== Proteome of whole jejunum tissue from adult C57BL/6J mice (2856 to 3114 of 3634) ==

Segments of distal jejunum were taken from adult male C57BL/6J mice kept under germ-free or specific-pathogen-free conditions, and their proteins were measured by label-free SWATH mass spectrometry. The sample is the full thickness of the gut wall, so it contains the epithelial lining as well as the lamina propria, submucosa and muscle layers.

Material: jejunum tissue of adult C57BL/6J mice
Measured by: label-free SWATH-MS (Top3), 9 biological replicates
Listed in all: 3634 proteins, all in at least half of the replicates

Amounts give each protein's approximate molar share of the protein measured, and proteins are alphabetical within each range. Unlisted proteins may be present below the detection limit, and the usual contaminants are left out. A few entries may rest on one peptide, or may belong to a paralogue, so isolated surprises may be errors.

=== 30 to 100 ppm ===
Abhd6
Acad10
Ace
Acot1
Adissp
Agfg1
Akr1b7
Alg8
Amdhd2
Aqr
Arglu1
Arhgap27
Atp6ap1
Atxn10
Bccip
Bckdha
Brix1
Ciapin1
Cib1
Cox16
Cpsf1
Cul4b
Dcaf7
Ddhd2
Dennd4c
Dnajb12
Dnph1
Dynlt1
Eci2
Eefsec
Emc4
Epha2
Exoc3l4
Exosc6
Exosc7
Fahd2a
Fat3
Fmo4
Fuca2
Galnt3
Gprc5a
Gpx4
Gtpbp1
H2-D1
Ier3ip1
Ifi27l2b
Ifit1
Impdh1
Kif23
Kif26a
Knop1
Krr1
Larp4b
Lrpap1
Marchf5
Mbd3
Mcrip1
Mfn1
Mon2
Mre11
Mrpl28
Mrps17
Mrps18b
Mrps34
Myo1b
Nceh1
Nqo2
Nudt3
Nufip2
Nup58
Oga
Pakap
Pgam5
Pgpep1
Phldb1
Pigk
Pld1
Plekha6
Plekha7
Ppwd1
Ptgfrn
Pum1
Q9CRC3 – UPF0235 protein C15orf40 homolog
Rab27a
Rab3d
Racgap1
Rbpj
Retreg3
Retsat
Rhot2
Rnf181
Slc35a2
Slc67a1
Snf8
Srpk1
Stk39
Strn3
Tm9sf1
Tmem205
Tmem45b
Tomm6
Tor1aip1
Trabd
Trappc2
Trim56
Ubl5
Vtn
Xylb
Znf326

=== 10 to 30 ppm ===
Abcb8
Adgre5
Aff1
Arih1
Arl6ip1
Arpp19
Atad2
Atg7
Aup1
Babam1
Bcat1
Ca13
Carm1
Cav2
Ccdc12
Ccdc124
Ccdc93
Ccl6
Cd2bp2
Cdk6
Chmp6
Chtop
Ciao2b
Clns1a
Cnpy4
Commd1
Commd2
Coq6
Creb1
Csnk1d
Ctr9
Cyp20a1
Dars2
Dcaf8
Dnah5
Dus3l
Ear1
Ecsit
Eif2b1
Elac2
Enpp4
Eps15l1
F13a1
Fam3b
Fcho2
Fhod1
Fkbp9
Gabpa
Gbp2
Gca
Get4
Gimap4
Gne
Gopc
Gstk1
Gtf2a2
Gtf2f2
Gyg1
H3c1
Hdgfl2
Hdhd2
Htatip2
Hypk
Jagn1
Kif27
Klc1
L1cam
Limk2
Lsm12
Luc7l
Mapk14
Mfap2
Mfsd10
Mlf2
Mrpl14
Mrpl15
Mrpl20
Mrps18a
Mrps21
mt-Co3
Myo7a
Ncald
Ncam1
Nelfa
Nhsl3
Nmral1
Nmt2
Nt5c2
Nudt2
Nudt4
Numb
Pds5b
Phactr4
Phf5a
Pigu
Pik3r1
Plod2
Plpp2
Ppcs
Ppip5k2
Ppl
Prcp
Prkci
Ptk2
Ptk7
Pts
Ralb
Rars2
Rbbp9
Rraga
Sarg
Sdcbp2
Selenot
Serpinb5
Sh3glb2
Sigmar1
Slc25a35
Smad2
Snx27
Soat1
Specc1
Spg7
Srek1
Srxn1
Stx8
Sumo2
Supt6h
Surf1
Thoc6
Timm10b
Tm6sf2
Tmem41a
Tmem41b
Trmt2a
Tsc22d1
Tsen34
Ttc1
Ube2a
Ugt2b17
Uqcc1
Usp15
Vac14
Vkorc1l1
Wbp2
Wdr4
Yars2
Yipf3
Zbtb7a
Zc3h18
Zfr